# Sus scrofa LMCD1 LIM and cysteine-rich domains protein 1 [Q5PXT2]

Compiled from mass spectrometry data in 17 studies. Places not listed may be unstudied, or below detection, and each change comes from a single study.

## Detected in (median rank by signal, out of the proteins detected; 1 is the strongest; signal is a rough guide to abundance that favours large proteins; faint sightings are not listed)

* longissimus dorsi muscle: no. 96 of 5100 (1 study)
* artery: no. 67 of 2100 (1 study)
* skeletal muscle: no. 240 of 1800 (4 studies, 180 to 320)
* skeletal muscle (upper arm): no. 230 of 1600 (1 study)
* skeletal muscle (thigh): no. 260 of 1700 (1 study)
* lung lower lobe: no. 410 of 3200 (1 study)
* lung upper lobe: no. 460 of 2900 (1 study)
* triceps brachii muscle: no. 290 of 950 (1 study)
* lung: no. 620 of 4200 (2 studies, 490 to 740)
* lung: no. 640 of 4600 (1 study)
* biceps femoris muscle: no. 350 of 910 (1 study)
* vocal fold: no. 680 of 1600 (1 study)
* left ventricle: no. 1300 of 5000 (1 study)
* right ventricle: no. 1600 of 5000 (1 study)
* fermented sausage (Sus scrofa with Lactococcus lactis): no. 1100 of 1900 (1 study)
* endometrium: no. 1800 of 5100 (1 study)
* right atrium: no. 2100 of 5200 (1 study)
* left atrium: no. 2300 of 5200 (1 study)
* heart left ventricle: no. 2300 of 3500 (1 study)
* pancreas: no. 3100 of 6500 (2 studies, 3100 to 3200)

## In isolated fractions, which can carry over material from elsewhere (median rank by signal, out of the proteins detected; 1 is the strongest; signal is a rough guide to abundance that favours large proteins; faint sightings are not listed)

* artery, decellularized extracellular matrix: no. 140 of 2400 (1 study)

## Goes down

* Duchenne muscular dystrophy model (DMD exon 52 deletion) vs wild type [skeletal muscle (tibialis cranialis) of 3.5-month-old pigs]: 2.3× (n=3)

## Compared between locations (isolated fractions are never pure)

* left atrium vs left ventricle [heart tissue biopsies of pigs]: 2.9× lower (n=3)